## Proteins photo-crosslinked by the oxopiperazine helix mimetic probe OP-1 versus a null probe in human SJSA-1 osteosarcoma cells (1 to 247 of 494)

SJSA-1 osteosarcoma cells carry an amplified MDM2 gene, which encodes the main negative regulator of p53. The cells were exposed for 4 h to OP-1, an oxopiperazine-based α-helix mimetic reported to inhibit the p53–MDM2 interaction, built as a probe with a photo-activatable diazirine and an alkyne. Proteins crosslinked under UV light were tagged with biotin by click chemistry and pulled down on Neutravidin. The control is a null probe, a minimal alkyne-diazirine phenyl tag that does not bind MDM2, used at 20 µM against 10 µM for OP-1.

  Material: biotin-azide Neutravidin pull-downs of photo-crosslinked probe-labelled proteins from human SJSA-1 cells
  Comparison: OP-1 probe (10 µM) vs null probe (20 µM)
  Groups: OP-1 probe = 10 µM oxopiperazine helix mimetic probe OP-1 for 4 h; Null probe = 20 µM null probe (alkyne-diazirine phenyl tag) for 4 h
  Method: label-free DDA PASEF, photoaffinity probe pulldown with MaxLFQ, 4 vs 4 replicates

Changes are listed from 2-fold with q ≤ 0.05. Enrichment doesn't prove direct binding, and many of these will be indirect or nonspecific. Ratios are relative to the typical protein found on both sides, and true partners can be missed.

Of 1661 proteins tested, 494 were enriched.

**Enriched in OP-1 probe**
Symbol	Protein id	Description	Factor
NUCB2	P80303	Nucleobindin-2	23×
RTN4	Q9NQC3	Reticulon-4	13×
VDAC2	P45880	Non-selective voltage-gated ion channel VDAC2	11×
VDAC1	P21796	Non-selective voltage-gated ion channel VDAC1	10×
PGRMC2	O15173	Membrane-associated progesterone receptor component 2	9.4×
PCYOX1L	Q8NBM8	Prenylcysteine oxidase 1-like	8.2×
CKAP4	Q07065	Cytoskeleton-associated protein 4	7.6×
CPT1A	P50416	Carnitine O-palmitoyltransferase 1, liver isoform	7.6×
NDUFB3	O43676	NADH dehydrogenase [ubiquinone] 1 beta subcomplex subunit 3	7.4×
CYB5B	O43169	Cytochrome b5 type B	7.3×
TOMM22	Q9NS69	Mitochondrial import receptor subunit TOM22 homolog	7.2×
PCYOX1	Q9UHG3	Prenylcysteine oxidase 1	7×
SSR1	P43307	Translocon-associated protein subunit alpha	6.9×
VDAC3	Q9Y277	Non-selective voltage-gated ion channel VDAC3	5.9×
B4GALNT1	Q00973	Beta-1,4 N-acetylgalactosaminyltransferase 1	5.9×
TRAM1	Q15629	Translocating chain-associated membrane protein 1	5.9×
TMPO	P42166	Lamina-associated polypeptide 2, isoform alpha	5.3×
TM9SF2	Q99805	Transmembrane 9 superfamily member 2	4.7×
SUN1	O94901	SUN domain-containing protein 1	4.7×
MT-CO2	P00403	Cytochrome c oxidase subunit 2	4.6×
HACD3	Q9P035	Very-long-chain (3R)-3-hydroxyacyl-CoA dehydratase 3	4.6×
ZMPSTE24	O75844	CAAX prenyl protease 1 homolog	4.5×
BCAP31	P51572	B-cell receptor-associated protein 31	4.5×
SEC62	Q99442	Translocation protein SEC62	4.2×
TM9SF3	Q9HD45	Transmembrane 9 superfamily member 3	4.2×
TMEM165	Q9HC07	Putative divalent cation/proton antiporter TMEM165	4.1×
KDELR1	P24390	ER lumen protein-retaining receptor 1	4.1×
MPDU1	O75352	Mannose-P-dolichol utilization defect 1 protein	3.9×
ATP2A2	P16615	Sarcoplasmic/endoplasmic reticulum calcium ATPase 2	3.8×
TMED10	P49755	Transmembrane emp24 domain-containing protein 10	3.8×
HSD17B12	Q53GQ0	Very-long-chain 3-oxoacyl-CoA reductase	3.8×
SLC25A10	Q9UBX3	Mitochondrial dicarboxylate carrier	3.7×
LBR	Q14739	Delta(14)-sterol reductase LBR	3.7×
HMOX2	P30519	Heme oxygenase 2	3.6×
TSN	Q15631	Translin	3.6×
ATP5PB	P24539	ATP synthase peripheral stalk subunit b, mitochondrial	3.6×
ATL3	F5H6I7	Atlastin-3	3.5×
LRRC59	Q96AG4	Leucine-rich repeat-containing protein 59	3.5×
PTRH2	Q9Y3E5	Peptidyl-tRNA hydrolase 2, mitochondrial	3.3×
COMT	P21964	Catechol O-methyltransferase	3.3×
SLC44A1	Q8WWI5	Choline transporter-like protein 1	3.2×
TMEM33	P57088	Transmembrane protein 33	3.2×
RPN1	P04843	Dolichyl-diphosphooligosaccharide--protein glycosyltransferase subunit 1	3.1×
SLC25A24	Q6NUK1	Mitochondrial adenyl nucleotide antiporter SLC25A24	3.1×
TIMM23	O14925	Mitochondrial import inner membrane translocase subunit Tim23	3×
ELOVL5	Q9NYP7	Very long chain fatty acid elongase 5	3×
NR3C1	P04150	Glucocorticoid receptor	3×
TMX1	Q9H3N1	Thioredoxin-related transmembrane protein 1	3×
TMCO1	Q9UM00	Calcium load-activated calcium channel	3×
SACM1L	Q9NTJ5	Phosphatidylinositol-3-phosphatase SAC1	2.9×
HSDL1	Q3SXM5	Inactive hydroxysteroid dehydrogenase-like protein 1	2.9×
P4HB	P07237	Protein disulfide-isomerase	2.8×
SLC7A1	P30825	High affinity cationic amino acid transporter 1	2.8×
NUP37	Q8NFH4	Nucleoporin Nup37	2.7×
RAB34	Q9BZG1	Ras-related protein Rab-34	2.7×
SLC25A3	Q00325	Solute carrier family 25 member 3	2.7×
COX7A2	P14406	Cytochrome c oxidase subunit 7A2, mitochondrial	2.6×
SLC25A5	P05141	ADP/ATP translocase 2	2.6×
FUBP1	Q96AE4	Far upstream element-binding protein 1	2.6×
ERLIN1	O75477	Erlin-1	2.6×
PRAF2	O60831	PRA1 family protein 2	2.5×
TUBB8	Q3ZCM7	Tubulin beta-8 chain	2.5×
PHGDH	O43175	D-3-phosphoglycerate dehydrogenase	2.5×
BSG	P35613	Basigin	2.4×
HNRNPR	O43390	Heterogeneous nuclear ribonucleoprotein R	2.4×
TMEM43	Q9BTV4	Transmembrane protein 43	2.4×
SLC25A11	Q02978	Mitochondrial 2-oxoglutarate/malate carrier protein	2.3×
ITGB1	P05556	Integrin beta-1	2.3×
FAM114A2	Q9NRY5	Protein FAM114A2	2.3×
ECE1	P42892	Endothelin-converting enzyme 1	2.3×
IKBIP	Q70UQ0	Inhibitor of nuclear factor kappa-B kinase-interacting protein	2.2×
GPD2	P43304	Glycerol-3-phosphate dehydrogenase, mitochondrial	2.2×
RDH11	Q8TC12	Retinol dehydrogenase 11	2.2×
HNRNPF	P52597	Heterogeneous nuclear ribonucleoprotein F	2.2×
CANX	P27824	Calnexin	2.2×
DCTN2	Q13561	Dynactin subunit 2	2.1×
PITPNB	P48739	Phosphatidylinositol transfer protein beta isoform	2.1×
HNRNPH1	P31943	Heterogeneous nuclear ribonucleoprotein H	2.1×
EIF3L	Q9Y262	Eukaryotic translation initiation factor 3 subunit L	2.1×
SLC2A1	P11166	Solute carrier family 2, facilitated glucose transporter member 1	2.1×
RAB1A	P62820	Ras-related protein Rab-1A	2.1×
REEP5	Q00765	Receptor expression-enhancing protein 5	2.1×
RAB2A	P61019	Ras-related protein Rab-2A	2.1×
KHSRP	Q92945	Far upstream element-binding protein 2	2.1×
KTN1	Q86UP2	Kinectin	2×
SOAT1	P35610	Sterol O-acyltransferase 1	2×
RAB1B	Q9H0U4	Ras-related protein Rab-1B	2×
SYNCRIP	O60506	Heterogeneous nuclear ribonucleoprotein Q	2×
ATP1A1	P05023	Sodium/potassium-transporting ATPase subunit alpha-1	2×

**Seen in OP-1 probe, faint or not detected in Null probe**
Gene name	Accession	Protein	Replicates detected
HM13	Q8TCT9	Signal peptide peptidase	4/4
CLPTM1	O96005	Putative lipid scramblase CLPTM1	4/4
TIMM17A	Q99595	Mitochondrial import inner membrane translocase subunit Tim17-A	4/4
SGPL1	O95470	Sphingosine-1-phosphate lyase 1	4/4
CHST14	Q8NCH0	Carbohydrate sulfotransferase 14	4/4
VMP1	Q96GC9	Vacuole membrane protein 1	4/4
TMEM97	Q5BJF2	Sigma intracellular receptor 2	4/4
CEPT1	Q9Y6K0	Choline/ethanolaminephosphotransferase 1	4/4
SLC35B2	Q8TB61	Adenosine 3'-phospho 5'-phosphosulfate transporter 1	4/4
SPTLC1	O15269	Serine palmitoyltransferase 1	4/4
MTCH2	Q9Y6C9	Mitochondrial carrier homolog 2	4/4
PGRMC1	O00264	Membrane-associated progesterone receptor component 1	4/4
SEC11A	P67812	Signal peptidase complex catalytic subunit SEC11A	4/4
NUCB1	Q02818	Nucleobindin-1	4/4
HS2ST1	Q7LGA3	Heparan sulfate 2-O-sulfotransferase 1	4/4
MAN2A1	Q16706	Alpha-mannosidase 2	4/4
CCDC47	Q96A33	PAT complex subunit CCDC47	4/4
NDC1	Q9BTX1	Nucleoporin NDC1	4/4
SEL1L	Q9UBV2	Protein sel-1 homolog 1	4/4
TMEM87A	Q8NBN3	Transmembrane protein 87A	4/4
SQOR	Q9Y6N5	Sulfide:quinone oxidoreductase, mitochondrial	4/4
YIF1A	O95070	Protein YIF1A	4/4
NRM	Q8IXM6	Nurim	4/4
APOL2	Q9BQE5	Apolipoprotein L2	4/4
COL13A1	Q5TAT6	Collagen alpha-1(XIII) chain	4/4
ATP2C1	P98194	Calcium-transporting ATPase type 2C member 1	4/4
MTDH	Q86UE4	Protein LYRIC	4/4
SAMM50	Q9Y512	Sorting and assembly machinery component 50 homolog	4/4
GPX8	Q8TED1	Probable glutathione peroxidase 8	4/4
GALNT4	Q8N4A0	Polypeptide N-acetylgalactosaminyltransferase 4	4/4
ABHD16A	O95870	Phosphatidylserine lipase ABHD16A	4/4
ALDH3A2	P51648	Aldehyde dehydrogenase family 3 member A2	4/4
ICMT	O60725	Protein-S-isoprenylcysteine O-methyltransferase	4/4
STING1	Q86WV6	Stimulator of interferon genes protein	4/4
GPAA1	O43292	GPI-anchor transamidase component GPAA1	4/4
TBL2	Q9Y4P3	Transducin beta-like protein 2	4/4
VKORC1L1	A0A3B3ISV4	Vitamin-K-epoxide reductase (warfarin-sensitive)	4/4
LETM1	O95202	Mitochondrial proton/calcium exchanger protein	4/4
OXA1L	Q15070	Mitochondrial inner membrane protein OXA1L	4/4
RFC4	P35249	Replication factor C subunit 4	4/4
PON2	A0A0J9YXF2	Paraoxonase	4/4
RBM25	P49756	RNA-binding protein 25	4/4
EPHX1	P07099	Epoxide hydrolase 1	4/4
DNAJC1	Q96KC8	DnaJ homolog subfamily C member 1	4/4
VMA21	Q3ZAQ7	Vacuolar ATPase assembly integral membrane protein VMA21	4/4
GSTM1	P09488	Glutathione S-transferase Mu 1	4/4
TAP1	Q03518	Antigen peptide transporter 1	4/4
TPP1	O14773	Tripeptidyl-peptidase 1	4/4
STIM1	H0YDB2	Stromal interaction molecule 1	4/4
TMX4	Q9H1E5	Thioredoxin-related transmembrane protein 4	4/4
ESYT2	A0A499FIX8	Extended synaptotagmin-2	4/4
NDUFA13	Q9P0J0	NADH dehydrogenase [ubiquinone] 1 alpha subcomplex subunit 13	4/4
SLC30A7	Q8NEW0	Zinc transporter 7	4/4
SPCS2	Q15005	Signal peptidase complex subunit 2	4/4
GOLT1B	Q9Y3E0	Vesicle transport protein GOT1B	4/4
FAM177A1	Q8N128	Protein FAM177A1	4/4
ORMDL1	Q9P0S3	ORM1-like protein 1	4/4
CLPTM1L	Q96KA5	Lipid scramblase CLPTM1L	4/4
CISD1	Q9NZ45	CDGSH iron-sulfur domain-containing protein 1	4/4
TMEM126A	Q9H061	Transmembrane protein 126A	4/4
ATP13A1	Q9HD20	Endoplasmic reticulum transmembrane helix translocase	4/4
SLC25A32	Q9H2D1	Solute carrier family 25 member 32	4/4
TMEM245	Q9H330	Transmembrane protein 245	4/4
CERS2	Q96G23	Ceramide synthase 2	4/4
FAM162A	Q96A26	Protein FAM162A	4/4
UCHL3	P15374	Ubiquitin carboxyl-terminal hydrolase isozyme L3	4/4
SCCPDH	Q8NBX0	Saccharopine dehydrogenase-like oxidoreductase	4/4
SMN1	Q16637	Survival motor neuron protein	4/4
MGST3	O14880	Glutathione S-transferase 3, mitochondrial	4/4
FADS2	O95864	Acyl-CoA 6-desaturase	4/4
ERGIC3	Q9Y282	Endoplasmic reticulum-Golgi intermediate compartment protein 3	4/4
OPA1	O60313	Dynamin-like GTPase OPA1, mitochondrial	4/4
PIGK	Q92643	GPI-anchor transamidase	4/4
ENDOD1	O94919	Endonuclease domain-containing 1 protein	4/4
PITRM1	Q5JRX3	Presequence protease, mitochondrial	4/4
BCAP29	Q9UHQ4	B-cell receptor-associated protein 29	4/4
BCAT1	P54687	Branched-chain-amino-acid aminotransferase, cytosolic	4/4
FAM3C	Q92520	Protein FAM3C	4/4
LYSMD3	Q7Z3D4	LysM and putative peptidoglycan-binding domain-containing protein 3	4/4
SELENOT	P62341	Thioredoxin reductase-like selenoprotein T	4/4
RUSF1	Q96GQ5	RUS family member 1	4/4
TIMM22	Q9Y584	Mitochondrial import inner membrane translocase subunit Tim22	4/4
DCAKD	Q8WVC6	Dephospho-CoA kinase domain-containing protein	4/4
ORMDL3	Q8N138	ORM1-like protein 3	4/4
CYP2U1	Q7Z449	Cytochrome P450 2U1	4/4
TPST1	O60507	Protein-tyrosine sulfotransferase 1	4/4
APOOL	Q6UXV4	MICOS complex subunit MIC27	4/4
TMX3	Q96JJ7	Protein disulfide-isomerase TMX3	4/4
UGCG	Q16739	Ceramide glucosyltransferase	4/4
SLC25A20	O43772	Mitochondrial carnitine/acylcarnitine carrier protein	4/4
HK2	P52789	Hexokinase-2	4/4
MMGT1	Q8N4V1	ER membrane protein complex subunit 5	4/4
RTN1	Q16799	Reticulon-1	4/4
KCT2	Q8NC54	Keratinocyte-associated transmembrane protein 2	4/4
ANKRD13A	Q8IZ07	Ankyrin repeat domain-containing protein 13A	4/4
CLCC1	Q96S66	Chloride channel CLIC-like protein 1	4/4
NPTN	Q9Y639	Neuroplastin	4/4
LAMP1	P11279	Lysosome-associated membrane glycoprotein 1	4/4
OCIAD1	Q9NX40	OCIA domain-containing protein 1	4/4
CDKAL1	Q5VV42	Threonylcarbamoyladenosine tRNA methylthiotransferase	4/4
CD47	Q08722	Leukocyte surface antigen CD47	4/4
TMEM160	Q9NX00	Transmembrane protein 160	4/4
AIFM1	O95831	Apoptosis-inducing factor 1, mitochondrial	4/4
TMED1	Q13445	Transmembrane emp24 domain-containing protein 1	4/4
ATP1B1	P05026	Sodium/potassium-transporting ATPase subunit beta-1	4/4
CPT2	P23786	Carnitine O-palmitoyltransferase 2, mitochondrial	4/4
TRABD	Q9H4I3	TraB domain-containing protein	4/4
RBM14	Q96PK6	RNA-binding protein 14	4/4
MT-ND1	P03886	NADH-ubiquinone oxidoreductase chain 1	4/4
KDSR	Q06136	3-ketodihydrosphingosine reductase	4/4
HSD17B11	Q8NBQ5	Estradiol 17-beta-dehydrogenase 11	4/4
GPR107	Q5VW38	Protein GPR107	4/4
SYNE3	Q6ZMZ3	Nesprin-3	4/4
LAPTM4A	Q15012	Lysosomal-associated transmembrane protein 4A	4/4
TUSC3	Q13454	Dolichyl-diphosphooligosaccharide--protein glycosyltransferase subunit TUSC3	4/4
LEMD3	Q9Y2U8	Inner nuclear membrane protein Man1	4/4
RHOC	P08134	Rho-related GTP-binding protein RhoC	4/4
ERGIC1	Q969X5	Endoplasmic reticulum-Golgi intermediate compartment protein 1	4/4
MTFR2	Q6P444	Mitochondrial fission regulator 2	4/4
SPPL2A	Q8TCT8	Signal peptide peptidase-like 2A	4/4
NCSTN	Q92542	Nicastrin	4/4
SLC25A15	Q9Y619	Mitochondrial ornithine transporter 1	4/4
DCTPP1	Q9H773	dCTP pyrophosphatase 1	4/4
EMD	P50402	Emerin	4/4
P3H2	Q8IVL5	Prolyl 3-hydroxylase 2	4/4
ELOVL2	Q9NXB9	Very long chain fatty acid elongase 2	4/4
PAIP1	Q9H074	Polyadenylate-binding protein-interacting protein 1	4/4
UBE2I	P63279	SUMO-conjugating enzyme UBC9	4/4
COX15	Q7KZN9	Heme A synthase COX15	4/4
ANO10	Q9NW15	Anoctamin-10	4/4
TMEM259	Q4ZIN3	Membralin	4/4
SYVN1	Q86TM6	E3 ubiquitin-protein ligase synoviolin	4/4
SF1	Q15637	Splicing factor 1	4/4
ALG1	Q9BT22	Chitobiosyldiphosphodolichol beta-mannosyltransferase	4/4
RAB32	Q13637	Ras-related protein Rab-32	4/4
GNPDA1	P46926	Glucosamine-6-phosphate deaminase 1	4/4
PANK4	Q9NVE7	4'-phosphopantetheine phosphatase	4/4
TOR1A	O14656	Torsin-1A	4/4
PIGU	Q9H490	GPI-anchor transamidase component PIGU	4/4
RAB21	Q9UL25	Ras-related protein Rab-21	4/4
ACSL4	O60488	Long-chain-fatty-acid--CoA ligase 4	4/4
CYP20A1	Q6UW02	Cytochrome P450 20A1	4/4
ABCF2	Q9UG63	ATP-binding cassette sub-family F member 2	4/4
CRELD1	Q96HD1	Protein disulfide isomerase CRELD1	4/4
ALG9	Q9H6U8	Alpha-1,2-mannosyltransferase ALG9	4/4
C18orf32	Q8TCD1	UPF0729 protein C18orf32	4/4
KIAA2013	Q8IYS2	Uncharacterized protein KIAA2013	4/4
CYBRD1	Q53TN4	Plasma membrane ascorbate-dependent reductase CYBRD1	4/4
FUBP3	Q96I24	Far upstream element-binding protein 3	4/4
DCK	P27707	Deoxycytidine kinase	4/4
COX20	Q5RI15	Cytochrome c oxidase assembly protein COX20, mitochondrial	4/4
HSPA13	P48723	Heat shock 70 kDa protein 13	4/4
MOV10	Q9HCE1	Helicase MOV-10	4/4
GOLGB1	Q14789	Golgin subfamily B member 1	4/4
CNTNAP1	P78357	Contactin-associated protein 1	4/4
BPNT2	Q9NX62	Golgi-resident adenosine 3',5'-bisphosphate 3'-phosphatase	4/4
CYRIB	Q9NUQ9	CYFIP-related Rac1 interactor B	4/4
SEC22A	Q96IW7	Vesicle-trafficking protein SEC22a	4/4

Mitochondrial outer membrane proteins feature prominently, including VDAC1, VDAC2, VDAC3, TOMM22 and CPT1A. Alongside them sit many endoplasmic reticulum membrane proteins such as reticulon-4, CKAP4, SSR1 and TRAM1, and nucleobindin-2 is the strongest hit. Much of this enrichment is common to probes of unrelated scaffolds and likely reflects nonspecific crosslinking of a lipophilic probe in membranes, so it does not by itself identify targets of the parent inhibitor; MDM2 was detected with OP-1 but not with the null probe.